Proteome of untreated mouse Neuro-2a neuroblastoma cells, passage-6 control [1-495 of 7438]

Neuro-2a cells come from a spontaneous mouse neuroblastoma and are widely used as a neuronal model. These untreated cultures are the late-passage controls in a study of how the line recovers after a simulated liquid-nitrogen dewar failure, in which frozen cells were held at about 4–10 °C for roughly a day before being refrozen. They are matched to the sixth passage of the recovery time course, when stressed cells are expected to have returned toward normal.

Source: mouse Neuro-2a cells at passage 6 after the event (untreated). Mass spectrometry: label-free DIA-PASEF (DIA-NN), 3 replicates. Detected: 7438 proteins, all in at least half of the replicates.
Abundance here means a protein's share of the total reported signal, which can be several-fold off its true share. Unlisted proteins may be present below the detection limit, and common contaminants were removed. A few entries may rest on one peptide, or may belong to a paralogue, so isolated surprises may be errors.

gene name	amount (ppm)
H2ac7/H2ac6/Hist1h2af/…	7400
H4c1	7100
H2bc9/H2bc14/H2bc26/…	6600
Atp5f1b	6100
Hspe1	6100
Hnrnpa1	6000
Actg1/Actb	5800
Hspa5	5600
Eef1a1	5500
Hsp90b1	5000
H1-4	4500
Calr	4400
Hspa8	4300
H2az1/H2az2	4200
Atp5f1a	3700
Hspd1	3700
H1-1	3700
Hnrnpu	3600
Hspa9	3500
Rplp2	3500
Npm1	3400
Acta1/Acta2/Actc1/…	3400
Pdia3	3300
Trap1	3100
Gapdh	3100
Uba52/Rps27a/Ubb/…	3100
Hnrnpab	3100
P4hb	3000
Ppia	3000
Calm2/Calm3/Calm1	2900
Hmgn2	2900
Got2	2800
Mdh2	2800
Ncl	2800
Lgals1	2700
Slc25a4/Slc25a5/Slc25a31	2700
Canx	2600
Prdx4	2500
Hnrnpa3	2500
Slc3a2	2500
Ptbp1	2400
Cs	2400
Slc25a3	2200
Eno1	2200
Erh	2200
Aldoa	2200
Tubb5	2200
Stmn1	2200
Atp5f1d	2100
Aco2	2100
Lrrc59	2100
Basp1	2100
Stip1	2100
Tuba1c/Tubal3/Tuba4a/…	2100
Fus	2100
Ywhaz	2100
Cfl2/Cfl1	2000
Snrnp27	2000
H2bu2	1900
Vapa	1900
Vdac1	1900
Phb1	1900
Hnrnpk	1900
Atp5pd	1800
Ywhag	1800
Ddx5	1800
H1-0	1800
Slc25a5	1800
Prdx3	1800
Pdia6	1800
Mtatp8	1700
Txn	1700
Hnrnph1	1700
Rps19	1700
Ldha	1700
Ran	1600
Srsf7	1600
Srsf3	1600
Shmt2	1600
Snu13	1600
Cyb5r3	1600
Hyou1	1500
Mif	1500
Lmna	1500
Hsp90aa1	1500
Eif4a1/Eif4a2	1500
Srsf6/Srsf4	1500
Cox4i1	1500
Marcksl1	1500
Atp5me	1500
Rpl22	1500
Hnrnpc	1500
Rpl26	1400
Syncrip	1400
Ctsd	1400
Lamp1	1400
Idh3a	1400
Eef2	1400
Rps23	1400
Elavl1	1400
Sumo2/Sumo3	1400
Bsg	1400
Vdac2	1400
Tubb3	1300
Hnrnpa0	1300
Hnrnpd	1300
Ndufa4	1300
Rpl6	1300
Cox5a	1300
Rbmx/Rbmxl1	1300
Emb	1300
Hnrnpm	1300
Sfpq	1300
Rpl38	1300
Tagln2	1300
Rab10	1300
Cd63	1300
Vdac3	1300
Rpl12	1300
Rab15	1300
Rap1a/Rap1b	1300
Prdx1	1300
Alyref	1300
Pdia4	1300
Myl6	1300
Ddost	1200
Gng5	1200
Ppib	1200
Rpl23a	1200
Ftl1	1200
Sar1b	1200
Hmgb2/Hmgb1	1200
Ssr1	1200
Mrpl12	1200
Sec61b	1100
Rab11a/Rab11b	1100
Uqcrc1	1100
Atp5if1	1100
Rab7a	1100
Hint1	1100
Rpl10a	1100
Rpl11	1100
Matr3	1100
Nap1l1	1100
Rd3l	1100
Rpl7a	1100
Lmnb1	1100
Atp5f1c	1100
Nme1	1100
Rps25	1100
Banf1	1100
Atp5po	1100
Dynll1	1100
Rpl27	1100
Cox6c	1000
Rpn1	1000
Srsf1	1000
Mthfd2	1000
Sod1	1000
Acat1	1000
Pebp1	1000
Dynll2/Dynll1	1000
Oxct1	1000
Rps20	1000
Ptbp3/Ptbp1	1000
Cox5b	1000
Phb2	1000
Rps12	1000
Eef1b	1000
Rps18	990
Rps14	990
Pfn1	990
Uchl1	980
Tpm4/Tpm2/Tpm3/…	970
Set	970
Ptma	970
Nono	970
Rps8	970
Oat	960
H3c2/H3-5/H3-3a/…	950
Itgb1	950
Srsf2	930
Tmsb10	930
Pgk1	930
Atp5mk	920
Khdrbs2/Khdrbs1/Khdrbs3	920
Fkbp1a	910
Cbx3	910
Serbp1	910
Gm15091	910
Rpl15	900
Prkcsh	900
Rbbp7	900
Erp29	900
Ddx39b	900
Rbm3	900
Cand2	890
Ak2	890
Atp5pb	890
Tm9sf4	890
Eif5a/Eif5a2	880
Vgf	880
Atp5pf	880
Rtn3	880
Gnb2/Gnb3/Gnb1	870
Uqcrc2	870
Snrpg	860
Nme2	860
Rplp0	850
Marcks	850
Ptges3	850
St13	850
S100a6	840
Prdx2	840
Etfa	840
Pcbp1	840
Larp1	840
Ddx21	830
Cisd1	820
Enpp3	820
Immt	820
Ckap4	820
Uqcrb	810
Mdh1	810
Rps4x	810
Top2a	800
Rpl17	800
Rpl27a	800
Cbx5	800
Fkbp2	800
Tufm	800
Atp5f1e	790
Rpl9	790
Sarnp	790
Calu	790
Rpl13	790
Afg2a	790
Etfb	780
Fbl	780
Rps10	780
Rpsa	770
Kpnb1	770
Rab1a	770
Cltc	760
Naca	760
Trmt10b	760
Mtco2	760
Cox7c	760
Ewsr1	750
Rps9	750
Pcbp2	750
Tra2b	750
Snrpd3	750
Slc16a3	740
Hmgb1	740
Cyc1	740
Uqcrfs1	740
Hnrnpr	740
Eif6	730
Pdha1	730
Rps15a	730
Rpl4	730
Fh	730
Dnaja1	730
Rpl5	730
Srsf5	720
Lamp2	710
Mthfd1l	710
Sdha	710
Raly	710
U2af2	700
Ybx3	700
Psma5	690
Tomm70	690
Mybbp1a	690
Cct8	690
Rpl31	680
Tpi1	680
Rps3	680
Atp1a1	680
Trim28	680
Ranbp1	680
Sdhb	670
Arhgap21	670
Bcap31	660
Reep5	660
Dpy30	660
Pabpc1/Pabpc1l	660
Iars1	660
Kpna2	660
Tmx1	660
Rps6	650
Cox7a2	650
Gstp1	650
Tmed9	650
Lrpprc	650
Q3TQI7	650
Gatd3	650
G3bp1	650
Phgdh	650
Lman2	640
Eif1ax/Eif1a	640
Ywhaq	640
Rcc1	630
Atp2a2	630
Cyb5b	630
Sod2	630
Pa2g4	630
Snrpa	630
Nudc	630
Dlst	630
Pcbp3	620
Slc25a22	620
Cnpy2	620
Snd1	620
Pdhb	620
Myh9	620
Ube2n	610
Ybx1	610
Cct7	600
Timm50	600
Vat1	590
Pabpn1l/Pabpn1	590
Lonp1	590
Cct4	590
Rps13	590
Gdi2	590
Uqcr10	590
Ywhab	590
Sptan1	580
Aprt	580
Grpel1	580
Vapb	580
Cct2	580
Tmx4	570
Psip1	570
Uqcrq	570
Anp32b	570
Tmed4	570
Sh3bgrl3	570
Eef1d	560
Actn4	560
Kgd4	560
Smarca5/Smarca1	560
Rangap1	560
Crip1	560
Flna	560
Atp1b3	560
Rpl18	560
Rps11	560
Flnb	560
Fth1	560
Sub1	560
Nolc1	550
Dars1	550
Dnajb11	550
Csnk2b	550
Rpl19	550
B2m	550
Aldh18a1	550
Rps3a	540
Hsd17b12	540
Prpf19	540
Eef1g	540
Park7	540
Capzb	540
Khsrp	540
Snrnp70	540
Rab2a/Rab2b	530
Hk1	530
Fau	530
Rpl8	530
Timm9	530
Fscn1	520
Rack1	520
Map1b	520
Rpl29	520
Snap25	520
Ganab	520
Manf	520
Prkar1a	520
Snrpa1	520
Abcb6	520
Srm	520
Cend1	510
Map1lc3b	510
Eif4a3	510
Dnaja2	510
Dcakd	510
Fkbp4	510
Atp6v0d1	510
Tfrc	510
Eif4h	510
Ptms	510
Hmga1	510
Tomm34	510
Supt16h	500
Sf3b6	500
Hadhb	500
Ube2i	500
Dlat	500
Ero1a	500
Gap43	500
Caprin1	500
Rpn2	490
Rps16	490
Psmc1	490
Timm10	490
Ctsz	490
Hm13	490
Myef2	490
Cd9	490
Tspan3	490
Nipsnap1	490
Elavl4	480
Stom	480
Arhgdia	480
Rpl3	480
Rpl34	480
Timm13	480
Tmx2	480
Rsl1d1	480
Capza2	480
Top1	470
Ube2l3	470
Dld	470
Hadh	470
Skp1	470
Cct3	470
Idh2	470
Pdap1	470
Tmed10	470
Rps26	470
Lman1	470
Vcp	460
Nucb1	460
Por	460
Tbca	460
Snrpc	460
Atp5mf	460
Rab18	460
Pitrm1	460
Ina	460
Ndufs1	460
Dstn	460
Rps5	460
Rps21	450
Rps29	450
Rpl35a	450
Gars1	450
Hsph1	450
Glipr2	440
Pdp2	440
Ssrp1	440
Atp2b1/Atp2b4	440
Dnttip2	440
Ppa1	440
Eif2s1	440
Hnrnpf	430
Fubp1	430
Txndc12	430
Srsf9	430
Wdr43	430
Scarb2	430
Coro1c	430
Recql5	430
Cbx1	430
Cald1	430
Nup62	430
Cdc42	430
Nop56	430
Mrto4	420
Dbi	420
Rpl7	420
Hdac2	420
Pcna	420
U2af1	420
Gar1	420
Cct6a	420
Fam3c	420
Pgam1	420
Psmb4	420
Uggt1	420
Mydgf	420
Nipbl	420
Anp32a	410
Suclg2	410
Nutf2	410
Psma1	410
Uhrf1	410
Rac1/Rac2/Rac3	410
Sptb/Sptbn1	410
Scg2	410
Emc8	410
Rbbp4	410

Values are shares of total protein intensity, not absolute amounts. Core histones, ATP synthase, heterogeneous nuclear ribonucleoproteins and endoplasmic reticulum chaperones such as BiP, endoplasmin and calreticulin lead the list, alongside glycolytic enzymes and the neuroblast-enriched microtubule regulator stathmin. The alpha-actin entry likely represents peptides shared with the cytoplasmic actins.